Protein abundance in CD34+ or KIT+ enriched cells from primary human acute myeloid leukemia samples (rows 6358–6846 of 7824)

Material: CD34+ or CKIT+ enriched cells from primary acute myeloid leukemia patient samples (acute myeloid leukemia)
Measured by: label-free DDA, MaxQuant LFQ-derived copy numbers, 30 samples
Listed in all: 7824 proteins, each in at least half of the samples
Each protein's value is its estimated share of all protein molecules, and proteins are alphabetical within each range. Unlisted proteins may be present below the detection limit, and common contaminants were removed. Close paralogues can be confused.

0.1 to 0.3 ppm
gene	protein
ADAM8	Disintegrin and metalloproteinase domain-containing protein 8
AGGF1	Angiogenic factor with G patch and FHA domains 1
ALKBH2	DNA oxidative demethylase ALKBH2
ALS2	Alsin
APP	Amyloid-beta precursor protein
CFAP100	Cilia- and flagella-associated protein 100
CLEC16A	Protein CLEC16A
CNEP1R1	Nuclear envelope phosphatase-regulatory subunit 1
CTIF	CBP80/20-dependent translation initiation factor
DIS3L	DIS3-like exonuclease 1
DMXL1	DmX-like protein 1
DOCK4	Dedicator of cytokinesis protein 4
FAR2	Fatty acyl-CoA reductase 2
FBXL8	F-box/LRR-repeat protein 8
FIZ1	Flt3-interacting zinc finger protein 1
GGT5	Glutathione hydrolase 5 proenzyme
GIGYF1	GRB10-interacting GYF protein 1
GIPC1	PDZ domain-containing protein GIPC1
GLT8D1	Glycosyltransferase 8 domain-containing protein 1
GRAMD1A	Protein Aster-A
HAUS6	HAUS augmin-like complex subunit 6
HOXB9	Homeobox protein Hox-B9
KANSL1	KAT8 regulatory NSL complex subunit 1
KATNAL1	Katanin p60 ATPase-containing subunit A-like 1
LDAF1	Lipid droplet assembly factor 1
LENG9	Leukocyte receptor cluster member 9
LRIF1	Ligand-dependent nuclear receptor-interacting factor 1
MALT1	Mucosa-associated lymphoid tissue lymphoma translocation protein 1
MIS18BP1	Mis18-binding protein 1
MPP3	MAGUK p55 subfamily member 3
MROH2B	Maestro heat-like repeat-containing protein family member 2B
MTRF1L	Peptide chain release factor 1-like, mitochondrial
NDUFAF5	Arginine-hydroxylase NDUFAF5, mitochondrial
NOL4L	Nucleolar protein 4-like
OSGEPL1	tRNA N6-adenosine threonylcarbamoyltransferase, mitochondrial
POLI	DNA polymerase iota
PRDM10	PR domain zinc finger protein 10
PRMT2	Protein arginine N-methyltransferase 2
PRMT7	Protein arginine N-methyltransferase 7
PRR12	Proline-rich protein 12
PUS3	tRNA pseudouridine(38/39) synthase
PWWP3A	PWWP domain-containing DNA repair factor 3A
RFX7	DNA-binding protein RFX7
RNF121	E3 ubiquitin ligase RNF121
RPUSD4	Pseudouridylate synthase RPUSD4, mitochondrial
SEMA4A	Semaphorin-4A
SLC38A7	Sodium-coupled neutral amino acid transporter 7
SLC9A7	Sodium/hydrogen exchanger 7
SMPD2	Sphingomyelin phosphodiesterase 2
SPECC1L	Cytospin-A
SPG11	Spatacsin
STARD3	StAR-related lipid transfer protein 3
SYNE1	Nesprin-1
TFEC	Transcription factor EC
TIMELESS	Protein timeless homolog
TMCO4	Transmembrane and coiled-coil domain-containing protein 4
TMEM120A	Transmembrane protein 120A
TPPP	Tubulin polymerization-promoting protein
TRIM13	E3 ubiquitin-protein ligase TRIM13
TRIM41	E3 ubiquitin-protein ligase TRIM41
UEVLD	Ubiquitin-conjugating enzyme E2 variant 3
UTY	Histone demethylase UTY
ZBTB34	Zinc finger and BTB domain-containing protein 34
ZBTB9	Zinc finger and BTB domain-containing protein 9
ZDHHC3	Palmitoyltransferase ZDHHC3
ZNF586	Zinc finger protein 586

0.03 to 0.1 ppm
symbol	name
ABHD17A	Alpha/beta hydrolase domain-containing protein 17A
ACACB	Acetyl-CoA carboxylase 2
ADAM15	Disintegrin and metalloproteinase domain-containing protein 15
ADAT2	tRNA-specific adenosine deaminase 2
ADCK1	AarF domain-containing protein kinase 1
ADGRG1	Adhesion G-protein coupled receptor G1
AFF4	AF4/FMR2 family member 4
AHDC1	Transcription factor Gibbin
AK9	Adenylate kinase 9
AKNA	Microtubule organization protein AKNA
ALG13	UDP-N-acetylglucosamine transferase subunit ALG13
ALKBH1	Nucleic acid dioxygenase ALKBH1
ANKRD10	Ankyrin repeat domain-containing protein 10
ANKRD30B	Ankyrin repeat domain-containing protein 30B
ANKRD46	Ankyrin repeat domain-containing protein 46
AP4E1	AP-4 complex subunit epsilon-1
APCS	Serum amyloid P-component
APLP2	Amyloid beta precursor like protein 2
ARHGAP12	Rho GTPase-activating protein 12
ARHGEF11	Rho guanine nucleotide exchange factor 11
ARID3B	AT-rich interactive domain-containing protein 3B
ARL5B	ADP-ribosylation factor-like protein 5B
ASAP2	Arf-GAP with SH3 domain, ANK repeat and PH domain-containing protein 2
ASB9	Ankyrin repeat and SOCS box protein 9
ASNS	Asparagine synthetase [glutamine-hydrolyzing]
ASXL2	Putative Polycomb group protein ASXL2
ATG2A	Autophagy-related protein 2 homolog A
ATG9A	Autophagy-related protein 9A
ATRIP	ATR-interacting protein
AURKB	Aurora kinase B
AZI2	5-azacytidine-induced protein 2
B4GALT7	Beta-1,4-galactosyltransferase 7
BCL3	B-cell lymphoma 3 protein
BICRA	BRD4-interacting chromatin-remodeling complex-associated protein
BIRC2	Baculoviral IAP repeat-containing protein 2
BLTP3A	Bridge-like lipid transfer protein family member 3A
BRD10	Uncharacterized bromodomain-containing protein 10
BRMS1L	Breast cancer metastasis-suppressor 1-like protein
BRPF3	Bromodomain and PHD finger-containing protein 3
BTBD2	BTB/POZ domain-containing protein 2
C16orf87	UPF0547 protein C16orf87
C1RL	Complement C1r subcomponent-like protein
C7orf25	UPF0415 protein C7orf25
C9orf72	Guanine nucleotide exchange factor C9orf72
CAMSAP1	Calmodulin-regulated spectrin-associated protein 1
CAPN15	Calpain-15
CASS4	Cas scaffolding protein family member 4
CCDC102A	Coiled-coil domain-containing protein 102A
CCDC82	Coiled-coil domain-containing protein 82
CCDC88C	Protein Daple
CCNA2	Cyclin-A2
CCNC	Cyclin-C
CCND3	G1/S-specific cyclin-D3
CCNDBP1	Cyclin-D1-binding protein 1
CCP110	Centriolar coiled-coil protein of 110 kDa
CD200	OX-2 membrane glycoprotein
CD69	Early activation antigen CD69
CDC45	Cell division control protein 45 homolog
CDCA2	Cell division cycle-associated protein 2
CDK11A	Cyclin-dependent kinase 11A
CDKN1C	Cyclin-dependent kinase inhibitor 1C
CDYL2	Chromodomain Y-like protein 2
CENPK	Centromere protein K
CENPL	Centromere protein L
CENPN	Centromere protein N
CENPO	Centromere protein O
CENPT	Centromere protein T
CEP20	Centrosomal protein 20
CEP55	Centrosomal protein of 55 kDa
CEP63	Centrosomal protein of 63 kDa
CFAP45	Cilia- and flagella-associated protein 45
CHD7	Chromodomain-helicase-DNA-binding protein 7
CHST11	Carbohydrate sulfotransferase 11
CHSY1	Chondroitin sulfate synthase 1
CIC	Protein capicua homolog
CIT	Citron Rho-interacting kinase
CKAP2	Cytoskeleton-associated protein 2
CLK2	Dual specificity protein kinase CLK2
CMIP	C-Maf-inducing protein
CNN1	Calponin-1
COBLL1	Cordon-bleu protein-like 1
CPQ	Carboxypeptidase Q
CRPPA	D-ribitol-5-phosphate cytidylyltransferase
CSF2RA	Granulocyte-macrophage colony-stimulating factor receptor subunit alpha
CSNK1G1	Casein kinase I isoform gamma-1
CTSO	Cathepsin O
CXXC5	CXXC-type zinc finger protein 5
DAG1	Dystroglycan 1
DCAF5	DDB1- and CUL4-associated factor 5
DCUN1D4	DCN1-like protein 4
DDX60L	Probable ATP-dependent RNA helicase DDX60-like
DHRS13	Dehydrogenase/reductase SDR family member 13
DHX34	Probable ATP-dependent RNA helicase DHX34
DIP2A	Disco-interacting protein 2 homolog A
DNAH5	Dynein axonemal heavy chain 5
DNAJB14	DnaJ homolog subfamily B member 14
DNAJB2	DnaJ homolog subfamily B member 2
DPEP2	Dipeptidase 2
DPH6	Diphthine--ammonia ligase
DPH7	Diphthine methyltransferase
DPY19L4	Probable C-mannosyltransferase DPY19L4
DYNC2H1	Cytoplasmic dynein 2 heavy chain 1
EBAG9	Receptor-binding cancer antigen expressed on SiSo cells
ECD	Protein ecdysoneless homolog
EDEM2	ER degradation-enhancing alpha-mannosidase-like protein 2
EEPD1	Endonuclease/exonuclease/phosphatase family domain-containing protein 1
EHBP1	EH domain-binding protein 1
EHD2	EH domain-containing protein 2
ELAC1	Zinc phosphodiesterase ELAC protein 1
ELF4	ETS-related transcription factor Elf-4
EOLA1/EOLA2	Protein EOLA1
EPC2	Enhancer of polycomb homolog 2
ESRRA	Steroid hormone receptor ERR1
EXOC6B	Exocyst complex component 6B
FAIM	Fas apoptotic inhibitory molecule 1
FAM117B	Protein FAM117B
FBRSL1	Fibrosin-1-like protein
FBXL19	F-box/LRR-repeat protein 19
FCHO2	F-BAR domain only protein 2
FEZ2	Fasciculation and elongation protein zeta-2
FGD4	FYVE, RhoGEF and PH domain-containing protein 4
FIG4	Polyphosphoinositide phosphatase
FN3K	Fructosamine-3-kinase
FOXO3	Forkhead box protein O3
FSD1L	FSD1-like protein
GAB1	GRB2-associated-binding protein 1
GAB2	GRB2-associated-binding protein 2
GALNT6	Polypeptide N-acetylgalactosaminyltransferase 6
GAN	Gigaxonin
GANC	Neutral alpha-glucosidase C
GATA1	Erythroid transcription factor
GATA2	Endothelial transcription factor GATA-2
GBP1	Guanylate-binding protein 1
GID4	Glucose-induced degradation protein 4 homolog
GLB1L	Beta-galactosidase-1-like protein
GLMP	Glycosylated lysosomal membrane protein
GNPTAB	N-acetylglucosamine-1-phosphotransferase subunits alpha/beta
GP1BB	Platelet glycoprotein Ib beta chain
GPBP1L1	Vasculin-like protein 1
GPR180	Integral membrane protein GPR180
GSTM4	Glutathione S-transferase Mu 4
HCFC2	Host cell factor 2
HIP1R	Huntingtin-interacting protein 1-related protein
HLA-DQA1	HLA class II histocompatibility antigen, DQ alpha 1 chain
HPS1	BLOC-3 complex member HPS1
HYCC2	Hyccin 2
IFIH1	Interferon-induced helicase C domain-containing protein 1
IFT122	Intraflagellar transport protein 122 homolog
IFT81	Intraflagellar transport protein 81 homolog
IGHMBP2	DNA-binding protein SMUBP-2
IL17RA	Interleukin-17 receptor A
INPP5J	Phosphatidylinositol 4,5-bisphosphate 5-phosphatase A
INSR	Insulin receptor
IQSEC1	IQ motif and SEC7 domain-containing protein 1
ITFG1	T-cell immunomodulatory protein
ITGAE	Integrin alpha-E
ITGB3	Integrin beta-3
ITM2C	Integral membrane protein 2C
ITPKB	Inositol-trisphosphate 3-kinase B
JMJD1C	Probable JmjC domain-containing histone demethylation protein 2C
JMJD7	Bifunctional peptidase and (3S)-lysyl hydroxylase JMJD7
KCTD10	BTB/POZ domain-containing adapter for CUL3-mediated RhoA degradation protein 3
KCTD5	BTB/POZ domain-containing protein KCTD5
KCTD9	BTB/POZ domain-containing protein KCTD9
KDM4A	Lysine-specific demethylase 4A
KDM5B	Lysine-specific demethylase 5B
KDM6A	Lysine-specific demethylase 6A
KIAA0319L	Dyslexia-associated protein KIAA0319-like protein
KIF13A	Kinesin-like protein KIF13A
KIFAP3	Kinesin-associated protein 3
KLHL22	Kelch-like protein 22
KLHL9	Kelch-like protein 9
KMT2B	Histone-lysine N-methyltransferase 2B
KPTN	KICSTOR complex protein kaptin
KXD1	KxDL motif-containing protein 1
KYAT1	Kynurenine--oxoglutarate transaminase 1
LCOR	Ligand-dependent corepressor
LIN54	Protein lin-54 homolog
LLGL1	Lethal(2) giant larvae protein homolog 1
LMBR1	Limb region 1 protein homolog
MAGED1	Melanoma-associated antigen D1
MAP3K1	Mitogen-activated protein kinase kinase kinase 1
MAP3K11	Mitogen-activated protein kinase kinase kinase 11
MAP3K2	Mitogen-activated protein kinase kinase kinase 2
MAPDA	N6-Methyl-AMP deaminase
MAPK13	Mitogen-activated protein kinase 13
MARF1	Meiosis regulator and mRNA stability factor 1
MBOAT1	Membrane-bound glycerophospholipid O-acyltransferase 1
MCL1	Induced myeloid leukemia cell differentiation protein Mcl-1
MCRS1	Microspherule protein 1
METTL2B	tRNA N(3)-cytidine methyltransferase METTL2B
METTL8	tRNA N(3)-cytidine methyltransferase METTL8, mitochondrial
MFSD5	Molybdate-anion transporter
MICAL3	[F-actin]-monooxygenase MICAL3
MICU1	Calcium uptake protein 1, mitochondrial
MINAR1	Major intrinsically disordered Notch2-binding receptor 1
MLLT10	Protein AF-10
MLX	Max-like protein X
MLXIP	MLX-interacting protein
MND1	Meiotic nuclear division protein 1 homolog
MNT	Max-binding protein MNT
MPND	MPN domain-containing protein
MPPE1	Metallophosphoesterase 1
MRC1	Macrophage mannose receptor 1
MRTFA	Myocardin-related transcription factor A
MTERF4	Transcription termination factor 4, mitochondrial
MTMR2	Phosphatidylinositol-3,5-bisphosphate 3-phosphatase MTMR2
MTNAP1	Mitochondrial nucleoid-associated protein 1
MTRFR	Mitochondrial translation release factor in rescue
MUTYH	Adenine DNA glycosylase
MVB12B	Multivesicular body subunit 12B
MYH11	Myosin-11
MYO1A	Unconventional myosin-Ia
MYO5C	Unconventional myosin-Vc
MYSM1	Deubiquitinase MYSM1
NAB2	NGFI-A-binding protein 2
NAF1	H/ACA ribonucleoprotein complex non-core subunit NAF1
NARF	Nuclear prelamin A recognition factor
NCALD	Neurocalcin-delta
NCKAP5L	Nck-associated protein 5-like
NDRG2	Protein NDRG2
NDUFAF8	NADH dehydrogenase [ubiquinone] 1 alpha subcomplex assembly factor 8
NEK6	Serine/threonine-protein kinase Nek6
NGRN	Neugrin
NHERF2	Na(+)/H(+) exchange regulatory cofactor NHE-RF2
NOCT	Nocturnin
NOMO2	BOS complex subunit NOMO2
NR1D2	Nuclear receptor subfamily 1 group D member 2
NSUN3	tRNA (cytosine(34)-C(5))-methyltransferase, mitochondrial
NT5C3B	7-methylguanosine phosphate-specific 5'-nucleotidase
NUDT7	Peroxisomal coenzyme A diphosphatase NUDT7
NUDT8	Mitochondrial coenzyme A diphosphatase NUDT8
NUF2	Kinetochore protein Nuf2
OCRL	Inositol polyphosphate 5-phosphatase OCRL
OFD1	Centriole and centriolar satellite protein OFD1
OGFRL1	Opioid growth factor receptor-like protein 1
OPTN	Optineurin
ORC1	Origin recognition complex subunit 1
OSCAR	Osteoclast-associated immunoglobulin-like receptor
P2RX1	P2X purinoceptor 1
PABIR1	PPP2R1A-PPP2R2A-interacting phosphatase regulator 1
PACS2	Phosphofurin acidic cluster sorting protein 2
PAK4	Serine/threonine-protein kinase PAK 4
PCGF1	Polycomb group RING finger protein 1
PCGF5	Polycomb group RING finger protein 5
PDCD2L	Programmed cell death protein 2-like
PDE4DIP	Myomegalin
PEDS1	Plasmanylethanolamine desaturase 1
PEX12	Peroxisome assembly protein 12
PFKM	ATP-dependent 6-phosphofructokinase, muscle type
PHAF1	Phagosome assembly factor 1
PHC1	Polyhomeotic-like protein 1
PHF1	PHD finger protein 1
PHF20L1	PHD finger protein 20-like protein 1
PICK1	PRKCA-binding protein
PIGB	GPI alpha-1,2-mannosyltransferase 3
PIGO	GPI ethanolamine phosphate transferase 3, catalytic subunit
PIGQ	Phosphatidylinositol N-acetylglucosaminyltransferase subunit Q
PIK3CA	Phosphatidylinositol 4,5-bisphosphate 3-kinase catalytic subunit alpha isoform
PLAUR	Urokinase plasminogen activator surface receptor
PLEKHM2	Pleckstrin homology domain-containing family M member 2
PLXDC2	Plexin domain-containing protein 2
PMS2CL	Protein PMS2CL
POLE2	DNA polymerase epsilon subunit 2
POLL	DNA polymerase lambda
POLRMT	DNA-directed RNA polymerase, mitochondrial
POMGNT2	Protein O-linked-mannose beta-1,4-N-acetylglucosaminyltransferase 2
POT1	Protection of telomeres protein 1
POTEKP	Putative beta-actin-like protein 3
PPM1H	Protein phosphatase 1H
PPP1R3E	Protein phosphatase 1 regulatory subunit 3E
PRKAG2	5'-AMP-activated protein kinase subunit gamma-2
PRMT9	Protein arginine N-methyltransferase 9
PRR14	Proline-rich protein 14
PRXL2A	Peroxiredoxin-like 2A
PSMC3IP	Homologous-pairing protein 2 homolog
PWWP2A	PWWP domain-containing protein 2A
PYHIN1	Pyrin and HIN domain-containing protein 1
PZP	Pregnancy zone protein
R3HDM1	R3H domain-containing protein 1
RAD51D	DNA repair protein RAD51 homolog 4
RALGPS2	Ras-specific guanine nucleotide-releasing factor RalGPS2
RAPGEF1	Rap guanine nucleotide exchange factor 1
RAPGEF2	Rap guanine nucleotide exchange factor 2
RBM23	Probable RNA-binding protein 23
RBM38	RNA-binding protein 38
RC3H1	Roquin-1
RERE	Arginine-glutamic acid dipeptide repeats protein
RHBDF2	Inactive rhomboid protein 2
RIMS2	Regulating synaptic membrane exocytosis protein 2
RIOK3	Serine/threonine-protein kinase RIO3
RLIG1	RNA ligase 1
RMDN2	Regulator of microtubule dynamics protein 2
RNF34	E3 ubiquitin-protein ligase RNF34
RNFT1	E3 ubiquitin-protein ligase RNFT1
RPP21	Ribonuclease P protein subunit p21
RPS6KC1	Ribosomal protein S6 kinase delta-1
RRN3	RNA polymerase I-specific transcription initiation factor RRN3
RSPRY1	RING finger and SPRY domain-containing protein 1
RTTN	Rotatin
RWDD2B	RWD domain-containing protein 2B
SAMD4B	Protein Smaug homolog 2
SCD5	Stearoyl-CoA desaturase 5
SEMA4D	Semaphorin-4D
SETD1B	Histone-lysine N-methyltransferase SETD1B
SETD9	SET domain-containing protein 9
SFR1	Swi5-dependent recombination DNA repair protein 1 homolog
SH3BP2	SH3 domain-binding protein 2
SHCBP1	SHC SH2 domain-binding protein 1
SIDT2	SID1 transmembrane family member 2
SLC12A6	Solute carrier family 12 member 6
SLC25A17	Peroxisomal membrane protein PMP34
SLC25A35	Solute carrier family 25 member 35
SLC25A36	Solute carrier family 25 member 36
SLC29A3	Equilibrative nucleoside transporter 3
SLC35B1	Solute carrier family 35 member B1
SLC36A1	Proton-coupled amino acid transporter 1
SLC39A10	Zinc transporter ZIP10
SLC7A1	High affinity cationic amino acid transporter 1
SLFN5	Schlafen family member 5
SLITRK4	SLIT and NTRK-like protein 4
SLX4IP	Protein SLX4IP
SMAD5	Mothers against decapentaplegic homolog 5
SMG1	Serine/threonine-protein kinase SMG1
SMIM1	Small integral membrane protein 1
SMPD1	Sphingomyelin phosphodiesterase
SMPDL3B	Acid sphingomyelinase-like phosphodiesterase 3b
SNAPC3	snRNA-activating protein complex subunit 3
SNRK	SNF-related serine/threonine-protein kinase
SP4	Transcription factor Sp4
SPATA13	Spermatogenesis-associated protein 13
SPATS2	Spermatogenesis-associated serine-rich protein 2
SPDL1	Protein Spindly
SPICE1	Spindle and centriole-associated protein 1
SRC	Proto-oncogene tyrosine-protein kinase Src
SSH2	Protein phosphatase Slingshot homolog 2
ST18	Suppression of tumorigenicity 18 protein
ST3GAL1	CMP-N-acetylneuraminate-beta-galactosamide-alpha-2,3-sialyltransferase 1
STS	Steryl-sulfatase
SUFU	Suppressor of fused homolog
SUSD1	Sushi domain-containing protein 1
SWSAP1	ATPase SWSAP1
SYT4	Synaptotagmin-4
SZT2	KICSTOR complex protein SZT2
TAB2	TGF-beta-activated kinase 1 and MAP3K7-binding protein 2
TAF1C	TATA box-binding protein-associated factor RNA polymerase I subunit C
TANGO6	Transport and Golgi organization protein 6 homolog
TAOK2	Serine/threonine-protein kinase TAO2
TASOR2	Protein TASOR 2
TBC1D7	TBC1 domain family member 7
TCTN2	Tectonic-2
TDG	G/T mismatch-specific thymine DNA glycosylase
TENT4B	Terminal nucleotidyltransferase 4B
TERF1	Telomeric repeat-binding factor 1
TEX2	Testis-expressed protein 2
TGFBR1	TGF-beta receptor type-1
THAP4	Peroxynitrite isomerase THAP4
TJP2	Tight junction protein 2
TM2D3	TM2 domain-containing protein 3
TM7SF2	Delta(14)-sterol reductase TM7SF2
TMCO6	Transmembrane and coiled-coil domain-containing protein 6
TMEM102	Transmembrane protein 102
TMEM106A	Transmembrane protein 106A
TMEM168	Transmembrane protein 168
TMEM19	Transmembrane protein 19
TMEM87B	Transmembrane protein 87B
TNK2	Activated CDC42 kinase 1
TOPBP1	DNA topoisomerase 2-binding protein 1
TRAF3IP1	TRAF3-interacting protein 1
TRAF5	TNF receptor-associated factor 5
TRANK1	TPR and ankyrin repeat-containing protein 1
TRIM34	E3 ubiquitin-protein ligase TRIM34
TRIO	Triple functional domain protein
TRIOBP	TRIO and F-actin-binding protein
TRIT1	tRNA dimethylallyltransferase
TRMT2B	tRNA (uracil-5-)-methyltransferase homolog B
TTC13	Tetratricopeptide repeat protein 13
TTC7A	Tetratricopeptide repeat protein 7A
TTC9	Tetratricopeptide repeat protein 9A
TTF1	Transcription termination factor 1
TTYH3	Protein tweety homolog 3
TUBGCP5	Gamma-tubulin complex component 5
TUBGCP6	Gamma-tubulin complex component 6
TYSND1	Peroxisomal leader peptide-processing protease
TYW5	tRNA wybutosine-synthesizing protein 5
ULK3	Serine/threonine-protein kinase ULK3
USF3	Basic helix-loop-helix domain-containing protein USF3
USP12	Ubiquitin carboxyl-terminal hydrolase 12
USP38	Ubiquitin carboxyl-terminal hydrolase 38
VGLL4	Transcription cofactor vestigial-like protein 4
VHL	von Hippel-Lindau disease tumor suppressor
WASF3	Actin-binding protein WASF3
WDR47	WD repeat-containing protein 47
WT1	Wilms tumor protein
XAF1	XIAP-associated factor 1
XRCC3	DNA repair protein XRCC3
YEATS2	YEATS domain-containing protein 2
ZBTB1	Zinc finger and BTB domain-containing protein 1
ZBTB43	Zinc finger and BTB domain-containing protein 43
ZC3H10	Zinc finger CCCH domain-containing protein 10
ZCCHC4	rRNA N(6)-adenosine-methyltransferase ZCCHC4
ZDHHC17	Palmitoyltransferase ZDHHC17
ZDHHC2	Palmitoyltransferase ZDHHC2
ZFAND5	AN1-type zinc finger protein 5
ZFP36	mRNA decay activator protein ZFP36
ZFYVE26	Zinc finger FYVE domain-containing protein 26
ZKSCAN4	Zinc finger protein with KRAB and SCAN domains 4
ZMAT3	Zinc finger matrin-type protein 3
ZNF114	Zinc finger protein 114
ZNF318	Zinc finger protein 318
ZNF397	Zinc finger protein 397
ZNF425	Zinc finger protein 425
ZNF436	Zinc finger protein 436
ZNF627	Zinc finger protein 627
ZNF672	Zinc finger protein 672
ZNF688	Zinc finger protein 688
ZNF8	Zinc finger protein 8
ZNFX1	NFX1-type zinc finger-containing protein 1
ZRSR2	U2 small nuclear ribonucleoprotein auxiliary factor 35 kDa subunit-related protein 2
ZSCAN18	Zinc finger and SCAN domain-containing protein 18
ZSCAN26	Zinc finger and SCAN domain-containing protein 26
ZYG11B	Protein zyg-11 homolog B
ZZZ3	ZZ-type zinc finger-containing protein 3